**Homo sapiens SWI/SNF complex subunit SMARCC1 (SMARCC1) (entries 1 to 297 of 891)**

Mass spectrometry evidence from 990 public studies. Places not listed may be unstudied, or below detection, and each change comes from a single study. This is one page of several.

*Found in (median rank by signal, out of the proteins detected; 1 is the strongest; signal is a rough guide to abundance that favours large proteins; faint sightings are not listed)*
* JJN-3 cells [rank 110 of 8400 (1 study)]
* embryoid bodies [rank 150 of 7200 (1 study)]
* hESC-derived organoids [rank 150 of 7200 (1 study)]
* 1BR3-hTERT cells [rank 190 of 7400 (1 study)]
* TEX cells [rank 200 of 6800 (1 study)]
* KBM-7 cells [rank 230 of 7500 (1 study)]
* NCI-H929 cells [rank 260 of 8500 (1 study)]
* stem cell-derived cerebral organoids [rank 230 of 5600 (1 study)]
* embryonic stem cells [rank 280 of 7100 (6 studies, 58 to 1000)]
* NALM-6 cells [rank 310 of 8100 (1 study)]
* D283 Med cells [rank 340 of 9600 (1 study)]
* naive pluripotent stem cells [rank 290 of 4300 (1 study)]
* iPSC-derived neural cells [rank 400 of 8300 (1 study)]
* OCI-Ly1 cells [rank 400 of 7900 (1 study)]
* iPSC-derived cardiac cells [rank 380 of 6800 (1 study)]
* WaGa cells (Homo sapiens with Merkel cell polyomavirus) [rank 300 of 4200 (1 study)]
* GSC456 glioblastoma stem cells [rank 430 of 7000 (1 study)]
* iPS cells [rank 300 of 3400 (5 studies, 280 to 820)]
* NCI-H1568 cells [rank 450 of 7200 (1 study)]
* giant cell tumor of bone cells [rank 450 of 7000 (1 study)]
* KARPAS-45 cells [rank 320 of 3400 (1 study)]
* H9 embryonic stem cells [rank 380 of 4600 (1 study)]
* MEL202 R625G-DEG cells [rank 510 of 7900 (1 study)]
* iPSC-derived neuronal cells [rank 510 of 7600 (1 study)]
* K029A cells [rank 480 of 6600 (1 study)]
* P12-ICHIKAWA cells [rank 350 of 3300 (1 study)]
* MOLT-4 cells [rank 450 of 5600 (2 studies, 210 to 690)]
* PeTa cells [rank 370 of 3700 (1 study)]
* RH36 cells [rank 410 of 4300 (1 study)]
* PEER cells [rank 370 of 3400 (1 study)]
* RC-K8 cells [rank 580 of 7800 (1 study)]
* VM-Cub-1 cells [rank 320 of 2400 (1 study)]
* ALL-SIL cells [rank 380 of 3300 (1 study)]
* 1411H cells [rank 300 of 2100 (1 study)]
* T2 cells [rank 460 of 4700 (1 study)]
* OPM-2 cells [rank 610 of 8100 (1 study)]
* EOL-1 cells [rank 520 of 5900 (1 study)]
* LOUCY cells [rank 410 of 3600 (1 study)]
* LP-1 cells [rank 620 of 8100 (1 study)]
* 1321N1 cells [rank 720 of 11000 (1 study)]
* U937 cells [rank 510 of 5400 (6 studies, 220 to 1300)]
* MD55A3 cells [rank 620 of 7700 (1 study)]
* CCRF-CEM cells [rank 430 of 3600 (1 study)]
* NT2 cells [rank 560 of 6100 (2 studies, 380 to 740)]
* Jurkat cells [rank 570 of 5900 (18 studies, middle half 460 to 1000)]
* Merkel cell carcinoma xenograft tumor (Homo sapiens with Mus musculus) [rank 760 of 11000 (1 study)]
* T-ALL cells [rank 510 of 4800 (2 studies, 430 to 600)]
* KG-1a cells [rank 580 of 6000 (1 study)]
* NT2-D1 cells [rank 520 of 4800 (1 study)]
* RS4;11 cells [rank 570 of 5800 (1 study)]
* cultured breast cell line [rank 640 of 6900 (1 study)]
* UM-UC-3 cells [rank 500 of 4100 (2 studies, 330 to 680)]
* SEM cells [rank 720 of 8100 (1 study)]
* induced pluripotent stem cells [rank 670 of 7000 (20 studies, middle half 370 to 800)]
* KG-1 cells [rank 620 of 6000 (1 study)]
* Mast97 cells [rank 750 of 8700 (1 study)]
* MM6 cells [rank 620 of 5900 (1 study)]
* HPB-ALL cells [rank 470 of 3200 (1 study)]
* brainstem organoids [rank 450 of 3000 (1 study)]
* IMR-32 cells [rank 470 of 3200 (1 study)]
* WM239A cells [rank 710 of 7200 (1 study)]
* osteosarcoma cells [rank 710 of 7100 (1 study)]
* OCI-AML5 cells [rank 650 of 5900 (1 study)]
* iPSC-derived myoblasts [rank 640 of 5700 (1 study)]
* Mono-Mac-6 cells [rank 660 of 6000 (1 study)]
* JeKo-1 cells [rank 630 of 5500 (1 study)]
* neural progenitor cells [rank 690 of 6500 (4 studies, 530 to 1000)]
* PLB-985 cells [rank 660 of 5900 (1 study)]
* SaOS-2 cells [rank 630 of 5400 (2 studies, 430 to 840)]
* SH-SY5Y cells [rank 730 of 7100 (16 studies, middle half 470 to 930)]
* PL-21 cells [rank 660 of 5700 (1 study)]
* BT-20 cells [rank 790 of 8100 (1 study)]
* HBLAK cells [rank 430 of 2400 (1 study)]
* MAST109 cells [rank 820 of 8700 (1 study)]
* HEL92.1.7 cells [rank 680 of 5800 (1 study)]
* iPSC-derived retinal pigment epithelium [rank 770 of 7600 (1 study)]
* lymphoblastoid cells [rank 540 of 3600 (2 studies, 290 to 790)]
* KYSE-270 cells [rank 830 of 8300 (1 study)]
* SNU-C5 cells (Homo sapiens with Escherichia coli) [rank 870 of 9100 (1 study)]
* BLM cells [rank 800 of 7700 (1 study)]
* SKM-1 cells [rank 710 of 6000 (1 study)]
* Hep3B2.1-7 cells [rank 740 of 6600 (1 study)]
* Kasumi-1 cells [rank 620 of 4500 (3 studies, 160 to 640)]
* HAP1 cells [rank 780 of 7000 (12 studies, middle half 560 to 1000)]
* ME-1 cells [rank 710 of 5800 (1 study)]
* MOLT-16 cells [rank 540 of 3400 (1 study)]
* acute myeloid leukemia cells [rank 610 of 4300 (1 study)]
* VCaP cells [rank 750 of 6300 (2 studies, 730 to 760)]
* RD cells [rank 830 of 7700 (2 studies, 500 to 1200)]
* HSB-2 cells [rank 540 of 3300 (1 study)]
* iPSC-derived podocytes [rank 550 of 3400 (1 study)]
* U1 cells (Homo sapiens with Human immunodeficiency virus 1) [rank 760 of 6400 (1 study)]
* SIG-M5 cells [rank 730 of 5800 (1 study)]
* urothelial cells [rank 830 of 7500 (1 study)]
* NBL-S cells [rank 610 of 3900 (1 study)]
* C-28/I2 cells [rank 600 of 3800 (1 study)]
* SNU-C5 cells [rank 870 of 8000 (1 study)]
* urothelial cells (Homo sapiens with BK polyomavirus) [rank 850 of 7500 (1 study)]
* A549 cells (Homo sapiens with Simian adenovirus Y25 with Severe acute respiratory syndrome coronavirus 2) [rank 790 of 6400 (1 study)]
* HEK293T cells (Homo sapiens with Severe acute respiratory syndrome coronavirus 2) [rank 720 of 5200 (1 study)]
* BeWo b30 cells [rank 630 of 4000 (1 study)]
* TIG-3 cells [rank 810 of 6700 (1 study)]
* MV4-11 cells [rank 790 of 6300 (6 studies, 590 to 1700)]
* 451Lu cells [rank 630 of 4000 (1 study)]
* HSMM-C3 cells [rank 640 of 4100 (1 study)]
* MKL-1 cells (Homo sapiens with Merkel cell polyomavirus) [rank 630 of 3900 (1 study)]
* neural stem cells [rank 920 of 8400 (2 studies, 800 to 1000)]
* LNCaP AI cells [rank 830 of 6700 (1 study)]
* BT-549 cells [rank 780 of 5900 (4 studies, 380 to 2200)]
* LM2 cells [rank 880 of 7400 (1 study)]
* renal proximal tubular epithelial cells (Homo sapiens with BK polyomavirus) [rank 900 of 7500 (1 study)]
* NLF cells [rank 620 of 3600 (1 study)]
* LUHMES cells [rank 720 of 4700 (2 studies, 670 to 760)]
* trophectoderm-like cells [rank 970 of 8600 (1 study)]
* EGI-1 cells [rank 800 of 5800 (1 study)]
* renal proximal tubular epithelial cells [rank 910 of 7500 (1 study)]
* Patu-T cells [rank 550 of 2800 (1 study)]
* HD-MB03 cells [rank 690 of 4300 (2 studies, 490 to 890)]
* Huh7 cells (Homo sapiens with MERS coronavirus) [rank 870 of 6900 (1 study)]
* AML cells [rank 810 of 5800 (4 studies, 250 to 2400)]
* Ewing sarcoma xenograft tumors (Homo sapiens with Mus musculus) [rank 790 of 5600 (1 study)]
* HFFF2 cells (Homo sapiens with Human betaherpesvirus 5) [rank 880 of 6800 (1 study)]
* 293T cells [rank 790 of 5400 (2 studies, 600 to 990)]
* CD4+ T cells [rank 950 of 7700 (3 studies, 590 to 1200)]
* KCNR cells [rank 1000 of 8700 (1 study)]
* fibroblasts (Homo sapiens with Human betaherpesvirus 5) [rank 900 of 6900 (1 study)]
* iPSC-derived cardioids [rank 740 of 4600 (1 study)]
* pluripotent stem cells [rank 830 of 5600 (1 study)]
* SET-2 cells [rank 860 of 5900 (1 study)]
* HEK293T cells [rank 810 of 5200 (47 studies, middle half 580 to 1000)]
* HSC-6 cells [rank 640 of 3200 (1 study)]
* OCI-AML2 cells [rank 810 of 5200 (2 studies, 690 to 930)]
* HCT116 cells [rank 810 of 5300 (33 studies, middle half 690 to 1100)]
* OCI cells [rank 600 of 2900 (1 study)]
* NCI-H1975 cells [rank 1000 of 7900 (1 study)]
* SD-1 cells [rank 860 of 5700 (1 study)]
* N/TERT-1 keratinocytes [rank 950 of 6900 (1 study)]
* UT-7 cells [rank 880 of 5900 (1 study)]
* lentoid bodies [rank 1100 of 8700 (1 study)]
* HUVEC-CS cells [rank 900 of 5900 (1 study)]
* SU-DIPGXIII cells [rank 600 of 2600 (1 study)]
* 293T cells (Homo sapiens with Severe acute respiratory syndrome coronavirus 2) [rank 1000 of 7600 (1 study)]
* Huh7 cells (Homo sapiens with SARS coronavirus) [rank 960 of 6500 (1 study)]
* OECM-1 cells [rank 980 of 6700 (1 study)]
* iPSC-derived cardiomyocytes [rank 940 of 6100 (6 studies, 250 to 2400)]
* SU.86.86 cells [rank 1100 of 7900 (1 study)]
* HL-60 cells [rank 830 of 4600 (6 studies, 380 to 2200)]
* peripheral blood AML blasts [rank 910 of 5500 (1 study)]
* A431 cells [rank 1100 of 8000 (2 studies, 540 to 1700)]
* fibroblasts (Homo sapiens with Murine respirovirus) [rank 1100 of 7300 (1 study)]
* SK-N-BE(2) cells (Homo sapiens with Human alphaherpesvirus 3) [rank 920 of 5600 (1 study)]
* OMM2.3 cells [rank 720 of 3300 (1 study)]
* DKFZ-BT66 cells [rank 950 of 5700 (1 study)]
* colorectal cancer organoids [rank 990 of 6200 (3 studies, 630 to 1900)]
* DKFZ-BT40 cells [rank 950 of 5600 (1 study)]
* Huh7 cells [rank 1100 of 7000 (12 studies, middle half 880 to 1600)]
* Burkitt lymphoma tumor [rank 890 of 4900 (1 study)]
* cerebral organoids [rank 950 of 5400 (9 studies, middle half 630 to 2200)]
* K562 cells [rank 1000 of 6000 (22 studies, middle half 750 to 1400)]
* CD34+ hematopoietic stem/progenitor cells [rank 1100 of 7000 (1 study)]
* mammary xenograft tumor (Homo sapiens with Mus musculus) [rank 1200 of 8100 (1 study)]
* SCC13 cells [rank 860 of 4400 (1 study)]
* SF188 cells [rank 690 of 2800 (1 study)]
* SW620 cells [rank 1100 of 6500 (5 studies, 500 to 2800)]
* iPSC-derived cardiomyocyte differentiation culture [rank 870 of 4400 (1 study)]
* RPMI-8226 cells [rank 920 of 4900 (3 studies, 770 to 1000)]
* NCI-H23 cells [rank 1000 of 6100 (2 studies, 580 to 1500)]
* iPSC-derived neurons [rank 1100 of 6800 (6 studies, 680 to 3700)]
* kidney tubular epithelial cells [rank 1300 of 9200 (1 study)]
* mammary epithelial and breast cancer cell lines [rank 870 of 4300 (1 study)]
* CHP-212 cells [rank 580 of 1900 (1 study)]
* A375 cells [rank 1000 of 5900 (14 studies, middle half 890 to 1500)]
* 92-1 cells [rank 730 of 2900 (1 study)]
* Huh7 cells (Homo sapiens with Severe acute respiratory syndrome coronavirus 2) [rank 1000 of 5900 (2 studies, 920 to 1100)]
* cultured cancer cells [rank 1200 of 8300 (1 study)]
* gastric cancer cell lines [rank 1200 of 7500 (1 study)]
* A375R cells [rank 1000 of 5600 (1 study)]
* U2OS cells [rank 940 of 4800 (20 studies, middle half 710 to 1100)]
* HCT-15 cells [rank 1000 of 5900 (2 studies, 560 to 1500)]
* GAMG cells [rank 1100 of 7000 (2 studies, 860 to 1400)]
* astrocytes (Homo sapiens with Human immunodeficiency virus 1 with Severe acute respiratory syndrome coronavirus 2) [rank 1000 of 5600 (1 study)]
* testis [rank 1000 of 5700 (1 study)]
* OCI-AML3 cells [rank 900 of 4300 (3 studies, 710 to 1000)]
* DAOY cells [rank 1100 of 5900 (2 studies, 910 to 1200)]
* fibroblasts (Homo sapiens with human cytomegalovirus) [rank 1200 of 6600 (1 study)]
* hepatic progenitor cells [rank 830 of 3400 (1 study)]
* SNU-423 cells [rank 1200 of 6600 (1 study)]
* bone marrow [rank 910 of 3800 (2 studies, 660 to 1200)]
* cervical squamous cell carcinoma cells [rank 1200 of 6300 (1 study)]
* MO3.13 cells [rank 610 of 1700 (3 studies, 590 to 660)]
* BE(2)-C cells [rank 1100 of 5400 (2 studies, 820 to 1300)]
* UPMD2 cells [rank 830 of 3200 (1 study)]
* fibroblasts [rank 1200 of 7000 (4 studies, 1100 to 1700)]
* MOLM-13 cells [rank 1000 of 4800 (4 studies, 760 to 2400)]
* ChiPS4 cells [rank 920 of 3900 (1 study)]
* MDA-MB-231-LM2 cells [rank 1100 of 5600 (1 study)]
* peripheral blood leukemia cells [rank 1100 of 5600 (3 studies, 1100 to 1200)]
* iPSC-derived midbrain progenitor cells [rank 1200 of 6700 (1 study)]
* OVCAR-3 cells [rank 1300 of 7300 (3 studies, 830 to 1300)]
* NB1 cells [rank 1400 of 8300 (2 studies, 1100 to 1600)]
* endometrium [rank 940 of 4000 (1 study)]
* THP-1 cells (Homo sapiens with Semliki Forest virus) [rank 1100 of 4900 (1 study)]
* ACH-3P cells [rank 760 of 2600 (1 study)]
* mesenchymal stem cells [rank 1300 of 6900 (2 studies, 590 to 1900)]
* tumor pericytes [rank 1100 of 5600 (1 study)]
* bladder cancer cell lines [rank 1100 of 4900 (1 study)]
* SK-MEL-147 cells [rank 1400 of 8000 (1 study)]
* astrocytes (Homo sapiens with Severe acute respiratory syndrome coronavirus 2) [rank 1100 of 5600 (1 study)]
* Flp-In T-REx 293 cells [rank 1400 of 8300 (1 study)]
* LS180 cells [rank 1600 of 11000 (1 study)]
* Ramos cells [rank 1000 of 4500 (5 studies, 770 to 2100)]
* SK-MEL-28 cells [rank 1600 of 11000 (1 study)]
* colon cancer cells [rank 1200 of 6100 (1 study)]
* pluripotent stem cell-derived neurons [rank 1000 of 4100 (1 study)]
* CD34+ bone marrow cells [rank 1000 of 4100 (1 study)]
* HK-2 cells (Homo sapiens with Severe acute respiratory syndrome coronavirus 2) [rank 1000 of 4300 (1 study)]
* NCI-H838 cells [rank 880 of 3100 (1 study)]
* KMS-34 cells [rank 1100 of 4700 (1 study)]
* SUP-T1 cells [rank 820 of 2700 (2 studies, 460 to 1200)]
* HT-1080 cells [rank 1100 of 5000 (5 studies, 530 to 2700)]
* HFFF-TERT fibroblasts (Homo sapiens with human cytomegalovirus) [rank 1200 of 5800 (1 study)]
* COR-L24 cells [rank 1500 of 8500 (1 study)]
* SK-MEL-239 cells [rank 1100 of 4700 (1 study)]
* OVCAR-8 cells [rank 1300 of 6300 (2 studies, 670 to 1900)]
* Hs 578T cells [rank 1200 of 5600 (2 studies, 810 to 1600)]
* prostate cancer cells [rank 1400 of 7100 (3 studies, 1200 to 3900)]
* UPMM3 cells [rank 920 of 3200 (1 study)]
* HFFF-TERT fibroblasts (Homo sapiens with Vaccinia virus) [rank 1400 of 6900 (2 studies, 770 to 1900)]
* Ewing sarcoma cells [rank 1400 of 7300 (1 study)]
* Caco-2 cells [rank 1200 of 5700 (4 studies, 380 to 2800)]
* HEK293 cells [rank 1300 of 6000 (45 studies, middle half 800 to 1700)]
* THP-1 cells [rank 1100 of 4800 (17 studies, middle half 580 to 1400)]
* Calu-3 cells (Homo sapiens with Severe acute respiratory syndrome coronavirus 2) [rank 1400 of 7400 (3 studies, 1100 to 1900)]
* double-positive cells [rank 1300 of 5800 (1 study)]
* HMC3 cells [rank 1500 of 8100 (2 studies, 1300 to 1700)]
* MM.1S cells [rank 1200 of 5600 (8 studies, middle half 1000 to 1400)]
* SW1710 cells [rank 840 of 2500 (1 study)]
* MDA-MB-435 cells [rank 750 of 2000 (1 study)]
* neuroblastoma cells [rank 880 of 2700 (2 studies, 710 to 1000)]
* LS174T cells [rank 1200 of 4700 (2 studies, 1000 to 1300)]
* HFFF-TERT fibroblasts [rank 1400 of 6900 (2 studies, 870 to 1900)]
* VL-17A cells [rank 1300 of 6100 (1 study)]
* thymus [rank 950 of 3100 (1 study)]
* LM3 cells [rank 1200 of 5300 (1 study)]
* ERα-CALUX cells [rank 1200 of 4700 (1 study)]
* midbrain organoids [rank 1400 of 6300 (1 study)]
* HMy2.C1R cells [rank 1500 of 7700 (1 study)]
* KM12L4a cells [rank 1300 of 5600 (1 study)]
* hTERT RPE-1 cells [rank 1500 of 7100 (3 studies, 810 to 1700)]
* TT cells [rank 1600 of 8100 (1 study)]
* Calu-3 cells [rank 1500 of 7400 (2 studies, 1200 to 1800)]
* BT-474 cells [rank 1300 of 5800 (4 studies, 1100 to 1500)]
* cholangiocytes [rank 1500 of 7500 (1 study)]
* U-87 MG cells [rank 1600 of 7900 (2 studies, 1200 to 1900)]
* pancreatic duct-like organoids [rank 1300 of 5200 (2 studies, 510 to 2000)]
* cortical neurons [rank 820 of 2200 (1 study)]
* A673 cells [rank 1400 of 5900 (2 studies, 1100 to 1600)]
* HepG2 cells [rank 1400 of 6400 (18 studies, middle half 1300 to 1900)]
* bone marrow mesenchymal stem cells [rank 1500 of 7100 (1 study)]
* lymphoma cell lines [rank 1700 of 9100 (1 study)]
* A549-hACE2 cells (Homo sapiens with Severe acute respiratory syndrome coronavirus 2) [rank 1500 of 6700 (1 study)]
* stem cell-derived islets [rank 1200 of 4700 (1 study)]
* HT-29 cells [rank 1600 of 7500 (5 studies, 620 to 1700)]
* soleus muscle [rank 1400 of 5800 (1 study)]
* SK-MEL-2 cells [rank 1500 of 6600 (1 study)]
* 2102Ep cells [rank 1000 of 3200 (1 study)]
* induced neurons [rank 1400 of 5900 (5 studies, 79 to 2100)]
* SK-N-SH cells (Homo sapiens with Severe acute respiratory syndrome coronavirus 2) [rank 1200 of 4600 (1 study)]
* Huh1 cells [rank 1400 of 5900 (2 studies, 890 to 1900)]
* AML blasts [rank 1400 of 5800 (2 studies, 1200 to 1600)]
* A549-hACE2 cells [rank 1500 of 6700 (1 study)]
* MCF7 and T47D cells [rank 1600 of 7400 (1 study)]
* KM12 cells [rank 1400 of 5500 (2 studies, 1100 to 1700)]
* EA.hy926 cells [rank 1600 of 7900 (2 studies, 1600 to 1700)]
* DLD-1 cells [rank 1100 of 3800 (9 studies, middle half 1000 to 1400)]
* AC16 cells [rank 1500 of 6500 (2 studies, 1400 to 1600)]
* QBI-293 cells [rank 1600 of 7000 (1 study)]
* Huh7 xenograft tumor (Homo sapiens with Mus musculus) [rank 1200 of 4400 (1 study)]
* luminal progenitor cells [rank 1400 of 5800 (1 study)]
* iPSC-derived astrocytes (Homo sapiens with JC polyomavirus) [rank 1600 of 7600 (1 study)]
* bone marrow plasma cells [rank 1500 of 5900 (1 study)]
* pancreatic cancer cells [rank 1600 of 7000 (2 studies, 820 to 2400)]
* astrocytes [rank 1400 of 5600 (1 study)]
* A549-ACE2 cells [rank 1400 of 5700 (3 studies, 640 to 2200)]
* organotypic epidermis [rank 1600 of 6700 (1 study)]
* GP2d cells [rank 1500 of 6200 (1 study)]
* A431/CCKBR cells [rank 1200 of 3500 (1 study)]
* kidney organoids [rank 1200 of 3800 (2 studies, 890 to 1500)]
* cancer cell lines [rank 1600 of 6900 (2 studies, 1200 to 2000)]
* esophageal epithelium [rank 980 of 2500 (1 study)]
* SUM159PT cells [rank 1500 of 5600 (6 studies, 580 to 2600)]
* HPNE cells [rank 1400 of 4900 (1 study)]
* pancreatic stellate cells [rank 1300 of 4200 (1 study)]
* SK-N-BE(2)-C cells [rank 1400 of 4700 (1 study)]
* ML-2 cells [rank 1500 of 5800 (1 study)]
* HaCaT cells [rank 1800 of 8400 (3 studies, 1500 to 2400)]
* neurons [rank 1500 of 5800 (1 study)]